Stationary-phase versus growth-phase proteome of Xanthomonas campestris pv. campestris B100

Xanthomonas campestris pv. campestris B100 cultures were sampled in the growth phase and again in the stationary phase. Whole-cell proteins were prepared in a single tube with trifluoroethanol and compared by label-free quantification. Entry into stationary phase in bacteria typically brings nutrient limitation, storage and stress responses, and less investment in motility; in this organism it is also when the exopolysaccharide xanthan accumulates.

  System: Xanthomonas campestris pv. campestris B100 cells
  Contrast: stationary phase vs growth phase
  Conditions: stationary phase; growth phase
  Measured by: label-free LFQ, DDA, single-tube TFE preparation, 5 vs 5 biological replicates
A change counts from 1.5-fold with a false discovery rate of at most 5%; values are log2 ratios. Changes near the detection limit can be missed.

Of 2323 proteins tested, 140 were higher and 202 lower in “stationary phase” than in “growth phase”.

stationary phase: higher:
Phasin-family protein (XCCB100_3762): +5.8, 5/5 agree, q=9e-08; Single-stranded DNA-binding protein (XCCB100_2411): +3.6, 5/5 agree, q=2e-06; Secreted protein (XCCB100_2449): +3.0, 5/5 agree, q=0.0004; TIGR03761 family integrating conjugative element protein (XCCB100_2409): +2.9, 5/5 agree, q=7e-05; Secreted protein (XCCB100_3838): +2.1, 5/5 agree, q=3e-06; XCCB100_3578: +1.6, 5/5 agree, q=2e-05; XCCB100_0510: +1.6, 5/5 agree, q=0.0001; XCCB100_3584: +1.4, 5/5 agree, q=0.002; Secreted protein (XCCB100_4057): +1.4, 5/5 agree, q=2e-05; Exported protein (XCCB100_3582): +1.4, 5/5 agree, q=0.002; TonB-dependent outer membrane receptor (XCCB100_1114): +1.4, 5/5 agree, q=5e-06; XCCB100_0175: +1.4, 5/5 agree, q=0.0008; Uncharacterized protein (XCCB100_1032): +1.3, 5/5 agree, q=6e-05; Oxidoreductase (XCCB100_3911): +1.3, 5/5 agree, q=2e-05; XCCB100_1005: +1.3, 5/5 agree, q=0.0001; Bacterioferritin (XCCB100_2904): +1.2, 5/5 agree, q=0.0007; Exported protein (XCCB100_4032): +1.2, 5/5 agree, q=0.0002; XCCB100_3138: +1.2, 3/3 agree, q=0.01; Multidrug-efflux transporter (XCCB100_3944): +1.2, 2/2 agree, q=0.01; NADPH reductase (XCCB100_1382): +1.2, 5/5 agree, q=8e-05; Aromatic ring-opening dioxygenase (XCCB100_3852): +1.1, 5/5 agree, q=9e-05; Secreted protein (XCCB100_2946): +1.1, 5/5 agree, q=3e-05.
Transcriptional regulator, PadR-like family (XCCB100_0588): +1.1, 2/2 agree, q=0.006; XCCB100_0415: +1.1, 5/5 agree, q=0.02; XCCB100_0678: +1.1, 5/5 agree, q=0.0001; XCCB100_1388: +1.1, 5/5 agree, q=0.0001; Exported protein (XCCB100_0890): +1.0, 5/5 agree, q=6e-05; XCCB100_3616: +1.0, 5/5 agree, q=3e-06; Membrane protein (XCCB100_0373): +1.0, 5/5 agree, q=6e-07; XCCB100_1126: +1.0, 5/5 agree, q=0.0003; XCCB100_1389: +1.0, 5/5 agree, q=0.0004; DegV domain-containing protein (XCCB100_0817): +1.0, 5/5 agree, q=0.0001; TonB-dependent outer membrane receptor (XCCB100_1152): +1.0, 5/5 agree, q=9e-06; XCCB100_3413: +1.0, 5/5 agree, q=0.0001; TonB-dependent outer membrane receptor (XCCB100_2512): +1.0, 5/5 agree, q=0.007; Response regulator NasT, probable (XCCB100_2304): +1.0, 5/5 agree, q=0.002; Cytochrome c domain-containing protein (XCCB100_0718): +1.0, 5/5 agree, q=0.006; Oxygenase subunit (XCCB100_0323): +1.0, 5/5 agree, q=0.001; Uncharacterized protein (XCCB100_2436): +1.0, 5/5 agree, q=1e-05; Secreted protein (XCCB100_1384): +0.9, 5/5 agree, q=0.0003; XCCB100_4043: +0.9, 5/5 agree, q=1e-05; Membrane protein (XCCB100_1386): +0.9, 5/5 agree, q=0.0002; XCCB100_4041: +0.9, 5/5 agree, q=9e-06; Glutamate/aspartate:cation symporter family protein (XCCB100_1566): +0.9, 5/5 agree, q=1e-05.
Pirin-related protein (XCCB100_1447): +0.9, 5/5 agree, q=0.0001; TonB-dependent outer membrane receptor (XCCB100_1208): +0.9, 5/5 agree, q=9e-05; Flavodoxin, probable (XCCB100_3854): +0.9, 5/5 agree, q=0.001; Conserved exported protein (XCCB100_1385): +0.9, 5/5 agree, q=0.0009; XCCB100_3834: +0.9, 5/5 agree, q=4e-06; Conserved exported protein (XCCB100_0586): +0.9, 5/5 agree, q=0.0001; Exported or membrane-anchored protein (XCCB100_0449): +0.9, 5/5 agree, q=3e-05; Luciferase-like monooxygenase (XCCB100_2573): +0.9, 5/5 agree, q=0.005; DUF72 domain-containing protein (XCCB100_1524): +0.9, 5/5 agree, q=9e-05; Secreted protein (XCCB100_1530): +0.8, 5/5 agree, q=1e-05; Membrane protein (XCCB100_3031): +0.8, 5/5 agree, q=5e-05; XCCB100_1038: +0.8, 5/5 agree, q=0.0001; XCCB100_0994: +0.8, 5/5 agree, q=2e-05; XCCB100_4042: +0.8, 5/5 agree, q=1e-05; hydroxymethylpyrimidine kinase (XCCB100_2526): +0.8, 5/5 agree, q=0.006; Molybdopterin molybdenumtransferase (XCCB100_2300): +0.8, 5/5 agree, q=8e-06; XCCB100_1003: +0.8, 5/5 agree, q=0.0007; XCCB100_0996: +0.8, 5/5 agree, q=0.0002; XCCB100_1676: +0.8, 5/5 agree, q=2e-05; Histone deacetylase family protein (XCCB100_3556): +0.8, 5/5 agree, q=0.0007; Exported protein (XCCB100_1686): +0.8, 5/5 agree, q=0.0002; XCCB100_1680: +0.8, 5/5 agree, q=0.0002.
Exported protein (XCCB100_0496): +0.8, 5/5 agree, q=7e-06; XCCB100_1123: +0.8, 5/5 agree, q=2e-06; DUF924 family protein (XCCB100_0826): +0.8, 5/5 agree, q=0.004; XCCB100_2779: +0.8, 5/5 agree, q=0.0003; XCCB100_0333: +0.7, 5/5 agree, q=2e-05; MurNAc-LAA domain-containing protein (XCCB100_2827): +0.7, 5/5 agree, q=0.0003; Carbon-nitrogen hydrolase family protein (XCCB100_1473): +0.7, 5/5 agree, q=0.0003; XCCB100_1687: +0.7, 5/5 agree, q=0.0009; Major facilitator superfamily protein, probable (XCCB100_1816): +0.7, 5/5 agree, q=0.004; ATPase AAA-type core domain-containing protein (XCCB100_0556): +0.7, 5/5 agree, q=9e-05; Secreted protein (XCCB100_4147): +0.7, 5/5 agree, q=0.001; XCCB100_3412: +0.7, 5/5 agree, q=0.009; Acetyltransferase (XCCB100_4351): +0.7, 5/5 agree, q=0.002; XCCB100_0031: +0.7, 5/5 agree, q=1e-05; XCCB100_1678: +0.7, 5/5 agree, q=1e-05; Membrane protein (XCCB100_1683): +0.7, 5/5 agree, q=0.008; Methyltransferase (XCCB100_2759): +0.7, 5/5 agree, q=3e-05; Short chain dehydrogenase (XCCB100_3908): +0.7, 4/4 agree, q=0.004; DNA-binding protein (XCCB100_1033): +0.7, 5/5 agree, q=2e-05; DUF1428 domain-containing protein (XCCB100_3158): +0.7, 5/5 agree, q=8e-06; XCCB100_1679: +0.7, 5/5 agree, q=0.0003; ABC transporter ATP-binding protein (XCCB100_4100): +0.7, 5/5 agree, q=2e-05.
PqaA protein (XCCB100_1210): +0.7, 5/5 agree, q=8e-05; FAD:protein FMN transferase (XCCB100_1383): +0.7, 5/5 agree, q=0.0002; Outer membrane protein (XCCB100_1551): +0.7, 5/5 agree, q=2e-05; XCCB100_2943: +0.7, 5/5 agree, q=0.002; XCCB100_2803: +0.7, 5/5 agree, q=0.0001; Protein QmcA (XCCB100_1274): +0.7, 5/5 agree, q=5e-05; Uncharacterized protein (XCCB100_1052): +0.7, 5/5 agree, q=4e-05; Exported adenine deaminase-like amidohydrolase (XCCB100_3803): +0.7, 5/5 agree, q=3e-05; XCCB100_4311: +0.7, 5/5 agree, q=2e-05; Type IV pilus response regulator PilH (XCCB100_1230): +0.7, 5/5 agree, q=0.0007; XCCB100_1681: +0.7, 5/5 agree, q=0.0007; Uncharacterized protein (XCCB100_1053): +0.7, 5/5 agree, q=1e-05; HTH OST-type domain-containing protein (XCCB100_2627): +0.7, 5/5 agree, q=0.0001; XCCB100_0201: +0.7, 5/5 agree, q=5e-05; histidine kinase (XCCB100_3527): +0.6, 5/5 agree, q=0.0005; N-acetylmuramoyl-L-alanine amidase (XCCB100_2721): +0.6, 5/5 agree, q=0.002; EthD domain-containing protein (XCCB100_2089): +0.6, 5/5 agree, q=0.0004; TonB-dependent outer membrane receptor (XCCB100_4463): +0.6, 5/5 agree, q=0.0004; OsmC-like protein (XCCB100_1448): +0.6, 5/5 agree, q=0.007; diguanylate cyclase (XCCB100_2924): +0.6, 5/5 agree, q=0.001; XCCB100_1542: +0.6, 5/5 agree, q=9e-05; XCCB100_0585: +0.6, 5/5 agree, q=0.001.
XCCB100_1004: +0.6, 5/5 agree, q=0.001; Carbohydrate-binding protein (XCCB100_0987): +0.6, 5/5 agree, q=0.001; PilA-related fimbrial protein (XCCB100_3934): +0.6, 5/5 agree, q=0.0002; Autotransporter domain-containing protein (XCCB100_4421): +0.6, 5/5 agree, q=5e-05; XCCB100_2239: +0.6, 5/5 agree, q=0.01; Pirin-related protein (XCCB100_1450): +0.6, 5/5 agree, q=0.002; XCCB100_0332: +0.6, 5/5 agree, q=0.0001; Secreted protein (XCCB100_4341): +0.6, 5/5 agree, q=0.0004; Uncharacterized protein (XCCB100_3331): +0.6, 5/5 agree, q=0.002; Exported protein (XCCB100_0275): +0.6, 5/5 agree, q=0.002; D-amino-acid oxidase (XCCB100_3864): +0.6, 5/5 agree, q=8e-05; XCCB100_3410: +0.6, 5/5 agree, q=0.002; X-Tfes XVIPCD domain-containing protein (XCCB100_1059): +0.6, 5/5 agree, q=3e-05; Transcriptional regulator, lambda-repressor family (XCCB100_1864): +0.6, 4/4 agree, q=0.01; Phage-related protein (XCCB100_2623): +0.6, 5/5 agree, q=0.0002; Membrane protein (XCCB100_4294): +0.6, 5/5 agree, q=0.03; XCCB100_1825: +0.6, 5/5 agree, q=0.0006; TonB-dependent outer membrane receptor (XCCB100_1149): +0.6, 5/5 agree, q=0.0003; Uncharacterized protein (XCCB100_3285): +0.6, 4/4 agree, q=0.005; DNA mimic protein DMP19 C-terminal domain-containing protein (XCCB100_0172): +0.6, 5/5 agree, q=2e-05.

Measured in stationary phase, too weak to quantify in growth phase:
Secreted protein (XCCB100_2444): 5/5 replicates; Secreted protein (XCCB100_2451): 5/5 replicates; Exodeoxyribonuclease III (XCCB100_2298): 4/5 replicates; Lipoprotein (XCCB100_3104): 5/5 replicates; DUF985 domain-containing protein (XCCB100_1724): 5/5 replicates; Secreted protein (XCCB100_2711): 5/5 replicates; XCCB100_1548: 4/5 replicates; Transcriptional regulator, lambda-repressor family (XCCB100_0607): 4/5 replicates; Transcriptional regulator, LysR family (XCCB100_0310): 4/5 replicates; Conserved exported protein (XCCB100_0195): 4/5 replicates.

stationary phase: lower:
Uncharacterized protein (XCCB100_2182): -4.3, 3/3 agree, q=1e-05; XCCB100_0675: -3.5, 5/5 agree, q=9e-08; XCCB100_3446: -2.8, 5/5 agree, q=0.02; XCCB100_3455: -2.8, 5/5 agree, q=0.04; Uncharacterized protein (XCCB100_4078): -2.6, 4/4 agree, q=1e-06; XCCB100_3042: -2.5, 5/5 agree, q=3e-06; Secreted protein (XCCB100_2654): -2.4, 5/5 agree, q=5e-06; Uncharacterized protein (XCCB100_3826): -2.4, 2/2 agree, q=0.001; XCCB100_0339: -2.4, 5/5 agree, q=1e-06; XCCB100_0564: -2.2, 3/3 agree, q=0.0005; Uncharacterized protein (XCCB100_3831): -2.1, 2/2 agree, q=0.003; XCCB100_4016: -2.0, 2/2 agree, q=5e-05; XCCB100_1002: -2.0, 5/5 agree, q=8e-06; RNA-binding protein (XCCB100_2027): -2.0, 5/5 agree, q=3e-06.
XCCB100_0559: -2.0, 5/5 agree, q=1e-05; Uncharacterized protein (XCCB100_1690): -1.9, 5/5 agree, q=0.0002; CsbD-like domain-containing protein (XCCB100_4110): -1.9, 5/5 agree, q=0.003; XCCB100_2135: -1.9, 5/5 agree, q=2e-07; XCCB100_2309: -1.9, 5/5 agree, q=9e-07; XCCB100_0745: -1.8, 5/5 agree, q=1e-07; Integrating conjugative element protein pill, pfgi-1 (XCCB100_2437): -1.8, 5/5 agree, q=0.0007; XCCB100_0336: -1.8, 2/2 agree, q=0.0002; Uncharacterized protein (XCCB100_4077): -1.8, 2/2 agree, q=0.002; Secreted protein (XCCB100_4397): -1.8, 5/5 agree, q=7e-06; Secreted protein (XCCB100_3810): -1.7, 2/2 agree, q=0.001; XCCB100_3343: -1.7, 5/5 agree, q=0.02; Basal-body rod modification protein FlgD (XCCB100_2248): -1.7, 2/2 agree, q=0.001; Chemotaxis protein CheW (XCCB100_2159): -1.6, 5/5 agree, q=0.0005.
Uncharacterized protein (XCCB100_3996): -1.6, 5/5 agree, q=0.0001; Methyl-accepting chemotaxis protein (XCCB100_2165): -1.6, 5/5 agree, q=0.0008; Acetyltransferase (GNAT) family protein (XCCB100_4425): -1.5, 2/2 agree, q=0.0008; Glutathione S-transferase family protein (XCCB100_2867): -1.5, 2/2 agree, q=0.004; DUF2383 domain-containing protein (XCCB100_2980): -1.5, 5/5 agree, q=0.0001; XCCB100_1299: -1.5, 5/5 agree, q=1e-06; Glycine zipper domain-containing protein (XCCB100_4073): -1.4, 3/3 agree, q=0.01; Exported protein (XCCB100_2158): -1.4, 2/2 agree, q=0.02; Ergothioneine biosynthesis protein EgtB (XCCB100_0186): -1.4, 2/2 agree, q=0.007; XCCB100_0470: -1.3, 5/5 agree, q=7e-06; Two-component system response regulator protein (XCCB100_2001): -1.3, 5/5 agree, q=8e-06; Secreted protein (XCCB100_3779): -1.3, 5/5 agree, q=0.001; XCCB100_0253: -1.3, 5/5 agree, q=0.0002; Uncharacterized protein (XCCB100_0367): -1.2, 5/5 agree, q=6e-07.
DUF883 domain-containing protein (XCCB100_4088): -1.2, 5/5 agree, q=0.0005; XCCB100_1356: -1.2, 3/3 agree, q=0.0009; XCCB100_1669: -1.2, 5/5 agree, q=0.0004; DUF3297 family protein (XCCB100_3844): -1.2, 5/5 agree, q=0.002; Glutaredoxin (XCCB100_3386): -1.2, 5/5 agree, q=2e-05; Host attachment protein (XCCB100_0089): -1.2, 5/5 agree, q=6e-05; Exported amidohydrolase (XCCB100_0825): -1.2, 5/5 agree, q=9e-06; Glycosyltransferase (XCCB100_0856): -1.2, 5/5 agree, q=0.04; XCCB100_2173: -1.2, 4/4 agree, q=0.005; XCCB100_1891: -1.2, 5/5 agree, q=0.0001; SapC-related protein (XCCB100_1331): -1.2, 4/4 agree, q=8e-05; Class I SAM-dependent methyltransferase (XCCB100_2226): -1.2, 5/5 agree, q=2e-05; XCCB100_1298: -1.2, 5/5 agree, q=3e-06; XCCB100_0852: -1.1, 5/5 agree, q=3e-05.
XCCB100_1597: -1.1, 5/5 agree, q=3e-06; XCCB100_0558: -1.1, 5/5 agree, q=7e-05; Peptidyl-prolyl cis-trans isomerase (XCCB100_3427): -1.1, 5/5 agree, q=2e-07; Nitrate uptake porter (XCCB100_2306): -1.1, 4/4 agree, q=7e-05; XCCB100_0110: -1.1, 5/5 agree, q=3e-05; Membrane protein (XCCB100_3898): -1.1, 5/5 agree, q=0.0008; X-Tfes XVIPCD domain-containing protein (XCCB100_0603): -1.1, 5/5 agree, q=3e-06; XCCB100_0115: -1.1, 5/5 agree, q=0.02; XCCB100_2768: -1.1, 4/4 agree, q=0.02; Potassium binding protein Kbp (XCCB100_3967): -1.1, 5/5 agree, q=0.0002; XCCB100_0661: -1.1, 5/5 agree, q=3e-05; Transcriptional regulator, AraC family (XCCB100_1486): -1.1, 3/3 agree, q=0.004; XCCB100_0463: -1.1, 5/5 agree, q=4e-06; XCCB100_0170: -1.1, 5/5 agree, q=2e-06.
Membrane protein (XCCB100_3859): -1.0, 5/5 agree, q=2e-06; XCCB100_1257: -1.0, 5/5 agree, q=0.004; Uncharacterized protein (XCCB100_0691): -1.0, 5/5 agree, q=2e-05; XCCB100_2151: -1.0, 5/5 agree, q=1e-07; Osmotically-inducible protein Y (XCCB100_0759): -1.0, 5/5 agree, q=0.0003; Lytic enzyme (XCCB100_0483): -1.0, 5/5 agree, q=3e-05; Conserved membrane protein involved in cell surface carbohydrate biosynthesis (XCCB100_1991): -1.0, 5/5 agree, q=3e-06; alanine transaminase (XCCB100_0833): -1.0, 3/3 agree, q=0.0001; Carbohydrate-binding enzyme (XCCB100_3885): -1.0, 5/5 agree, q=0.02; XCCB100_0873: -1.0, 5/5 agree, q=1e-05; XCCB100_0461: -1.0, 5/5 agree, q=2e-06; XCCB100_2200: -1.0, 5/5 agree, q=0.003; XCCB100_1284: -1.0, 5/5 agree, q=5e-06; XCCB100_1078: -1.0, 3/3 agree, q=0.002.
XCCB100_3043: -0.9, 5/5 agree, q=7e-06; ParA family ATPase (XCCB100_2177): -0.9, 5/5 agree, q=0.0005; XCCB100_1668: -0.9, 5/5 agree, q=8e-05; XCCB100_2546: -0.9, 5/5 agree, q=1e-06; Ferredoxin oxidoreductase (XCCB100_0189): -0.9, 4/4 agree, q=0.0002; XCCB100_1802: -0.9, 5/5 agree, q=7e-05; YCII-related domain-containing protein (XCCB100_3848): -0.9, 3/3 agree, q=0.0006; ATP-dependent Clp protease subunit (XCCB100_2266): -0.9, 5/5 agree, q=6e-07; DUF3606 domain-containing protein (XCCB100_1870): -0.9, 2/2 agree, q=0.004; Xanthine dehydrogenase FAD-binding subunit (XCCB100_3253): -0.9, 5/5 agree, q=0.0007; histidine kinase (XCCB100_1744): -0.9, 5/5 agree, q=0.006; XCCB100_3425: -0.9, 5/5 agree, q=6e-06; XCCB100_1799: -0.9, 5/5 agree, q=6e-06; XCCB100_3039: -0.9, 5/5 agree, q=0.05.
XCCB100_3181: -0.9, 4/4 agree, q=3e-05; Ribosome hibernation promoting factor (XCCB100_1357): -0.8, 5/5 agree, q=3e-05; Halogenase (XCCB100_4193): -0.8, 3/3 agree, q=0.002; XCCB100_1671: -0.8, 5/5 agree, q=3e-05; XCCB100_3314: -0.8, 5/5 agree, q=2e-05; XCCB100_0872: -0.8, 5/5 agree, q=0.0006; Cupin type-2 domain-containing protein (XCCB100_1938): -0.8, 5/5 agree, q=4e-05; Stress-induced protein (XCCB100_1336): -0.8, 5/5 agree, q=0.005; XCCB100_3041: -0.8, 5/5 agree, q=5e-05; Uncharacterized protein (XCCB100_3870): -0.8, 4/4 agree, q=0.006; XCCB100_1722: -0.8, 5/5 agree, q=0.002; XCCB100_0440: -0.8, 3/3 agree, q=0.0009; TonB-dependent outer membrane maltodextrin receptor (XCCB100_1698): -0.8, 5/5 agree, q=9e-06; Negative regulator of flagellin synthesis (XCCB100_2253): -0.8, 5/5 agree, q=0.0003.
XCCB100_3626: -0.8, 5/5 agree, q=1e-05; Thioredoxin (XCCB100_4175): -0.8, 5/5 agree, q=1e-05; Membrane-anchored protein conserved in xanthomonads (XCCB100_3106): -0.8, 2/2 agree, q=0.04; DUF2314 domain-containing protein (XCCB100_3143): -0.8, 4/4 agree, q=0.0006; oligopeptidase A (XCCB100_3771): -0.8, 5/5 agree, q=3e-05; Uncharacterized protein (XCCB100_4411): -0.8, 3/3 agree, q=0.04; XCCB100_1214: -0.8, 5/5 agree, q=5e-05; Exported protein (XCCB100_2843): -0.8, 5/5 agree, q=0.003; Methyl-accepting chemotaxis protein, probable (XCCB100_2261): -0.7, 5/5 agree, q=0.02; GDP-mannose pyrophosphatase (XCCB100_1602): -0.7, 3/3 agree, q=0.02; Tetratricopeptide repeat protein (XCCB100_3169): -0.7, 5/5 agree, q=0.0006; XCCB100_1249: -0.7, 4/4 agree, q=0.02; Uncharacterized protein (XCCB100_3778): -0.7, 5/5 agree, q=3e-05; HPF/RaiA family ribosome-associated protein (XCCB100_0431): -0.7, 5/5 agree, q=0.001.
Cytoskeleton protein RodZ-like C-terminal domain-containing protein (XCCB100_2284): -0.7, 5/5 agree, q=3e-05; Uncharacterized protein (XCCB100_0816): -0.7, 5/5 agree, q=0.0005; Secreted protein (XCCB100_3417): -0.7, 5/5 agree, q=7e-06; Ribonucleoside-diphosphate reductase (XCCB100_4178): -0.7, 5/5 agree, q=3e-05; XCCB100_1637: -0.7, 5/5 agree, q=0.0006; XCCB100_2882: -0.7, 5/5 agree, q=3e-05; Tryptophan halogenase (XCCB100_4156): -0.7, 5/5 agree, q=5e-06; XCCB100_3040: -0.7, 4/4 agree, q=0.004; Uncharacterized protein (XCCB100_3239): -0.7, 5/5 agree, q=3e-05; XCCB100_4113: -0.7, 5/5 agree, q=0.0002; XCCB100_2201: -0.7, 5/5 agree, q=0.0009; Alpha-glucosidase (XCCB100_1699): -0.7, 5/5 agree, q=0.0002; Aminotransferase (XCCB100_1791): -0.7, 5/5 agree, q=0.0008; XCCB100_0995: -0.7, 4/4 agree, q=0.03.
XCCB100_3930: -0.7, 5/5 agree, q=0.0004; Membrane fusion protein MexE (XCCB100_2858): -0.7, 5/5 agree, q=0.0004; XCCB100_1670: -0.7, 5/5 agree, q=0.0001; XCCB100_0870: -0.7, 5/5 agree, q=1e-05; XCCB100_0982: -0.7, 5/5 agree, q=0.003; Conserved putative secreted protein (XCCB100_4388): -0.7, 5/5 agree, q=0.0001; Exported protein (XCCB100_0755): -0.7, 2/2 agree, q=0.02; Protein phosphatase CheZ (XCCB100_2199): -0.7, 4/5 agree, q=0.03; Toxin SymE-like domain-containing protein (XCCB100_0359): -0.7, 5/5 agree, q=0.006; XCCB100_0037: -0.7, 5/5 agree, q=0.002; XCCB100_3469: -0.7, 5/5 agree, q=0.0005; XCCB100_2034: -0.6, 5/5 agree, q=0.02; Uncharacterized protein (XCCB100_3279): -0.6, 5/5 agree, q=0.003; X-Tfes XVIPCD domain-containing protein (XCCB100_0926): -0.6, 5/5 agree, q=0.0004.
TonB-dependent outer membrane receptor (XCCB100_1503): -0.6, 5/5 agree, q=0.0002; XCCB100_0162: -0.6, 4/4 agree, q=0.001; XCCB100_3379: -0.6, 5/5 agree, q=9e-06; histidine kinase (XCCB100_3153): -0.6, 4/4 agree, q=0.003; X-Tfes XVIPCD domain-containing protein (XCCB100_2197): -0.6, 2/2 agree, q=0.005; Carbohydrate metabolism enzyme (XCCB100_1700): -0.6, 5/5 agree, q=8e-05; Exported protein (XCCB100_0692): -0.6, 5/5 agree, q=5e-05; XCCB100_2097: -0.6, 4/4 agree, q=0.0002; XCCB100_3759: -0.6, 5/5 agree, q=1e-05; DUF4194 domain-containing protein (XCCB100_4378): -0.6, 4/4 agree, q=0.002; Oxidoreductase (XCCB100_0379): -0.6, 5/5 agree, q=0.0007; TonB-dependent outer membrane receptor (XCCB100_0560): -0.6, 5/5 agree, q=2e-05; XCCB100_1621: -0.6, 5/5 agree, q=0.0001; XCCB100_3256: -0.6, 5/5 agree, q=0.003.
Exported protein (XCCB100_0226): -0.6, 5/5 agree, q=0.0002; Oxidoreductase (XCCB100_4206): -0.6, 5/5 agree, q=0.0001; XCCB100_0266: -0.6, 5/5 agree, q=1e-05; XCCB100_1697: -0.6, 5/5 agree, q=2e-05; XCCB100_2886: -0.6, 5/5 agree, q=8e-06; DUF2058 domain-containing protein (XCCB100_3606): -0.6, 5/5 agree, q=0.0003; XCCB100_2142: -0.6, 5/5 agree, q=0.001; XCCB100_2379: -0.6, 5/5 agree, q=0.001; Secreted protein (XCCB100_4413): -0.6, 5/5 agree, q=0.001; XCCB100_0268: -0.6, 5/5 agree, q=0.001; XCCB100_0267: -0.6, 5/5 agree, q=4e-05; XCCB100_2770: -0.6, 5/5 agree, q=1e-05; Serine aminopeptidase S33 domain-containing protein (XCCB100_3508): -0.6, 5/5 agree, q=7e-05; IS1477 transposase ORFA (XCCB100_0060): -0.6, 2/2 agree, q=0.02.
XCCB100_0472: -0.6, 5/5 agree, q=0.0002; XCCB100_3382: -0.6, 5/5 agree, q=3e-06; XCCB100_3026: -0.6, 5/5 agree, q=0.0001.

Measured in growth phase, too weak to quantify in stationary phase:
XCCB100_0740: 4/5 replicates; Glyoxalase / bleomycin resistance protein / dioxygenase (XCCB100_0633): 5/5 replicates; XCCB100_3608: 5/5 replicates; Uncharacterized protein (XCCB100_2992): 5/5 replicates; Membrane protein (XCCB100_0634): 4/5 replicates; XCCB100_0811: 5/5 replicates; NUDIX hydrolase family protein (XCCB100_2724): 4/5 replicates; XCCB100_1844: 4/5 replicates; TonB-dependent outer membrane siderophore receptor (XCCB100_4376): 4/5 replicates; DUF3606 domain-containing protein (XCCB100_3887): 5/5 replicates; XCCB100_1281: 4/5 replicates; DUF218 domain-containing protein (XCCB100_0407): 4/5 replicates; SRPBCC family protein (XCCB100_2295): 4/5 replicates; Spermidine synthase-like enzyme (XCCB100_1092): 5/5 replicates; XCCB100_1845: 4/5 replicates; Uncharacterized protein (XCCB100_3867): 5/5 replicates; XCCB100_0164: 4/5 replicates.

A phasin-family protein, a protein type that coats intracellular storage granules, shows the largest rise in stationary phase, and bacterioferritin is also higher. Motility components such as the flagellar basal-body protein FlgD and the chemotaxis protein CheW are lower, consistent with reduced motility as growth stops. Several secreted proteins are detected only in stationary-phase cells.